Peptidyl-prolyl cis-trans isomerase (PF3D7_1116300) in Plasmodium falciparum [Q8IIK3]

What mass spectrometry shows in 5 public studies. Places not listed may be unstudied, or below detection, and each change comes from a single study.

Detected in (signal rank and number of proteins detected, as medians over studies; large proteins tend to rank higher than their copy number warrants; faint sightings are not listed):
  asexual blood stage (Plasmodium falciparum with Homo sapiens) [no. 1300 of 5900 (1 study)]
  stage V gametocytes [no. 920 of 2300 (1 study)]
  cultured cells [no. 1300 of 3800 (2 studies, 1300 to 1400)]
  cultured cells (Plasmodium falciparum with Homo sapiens) [no. 1100 of 2500 (1 study)]
  gametocytes [no. 2800 of 4300 (1 study)]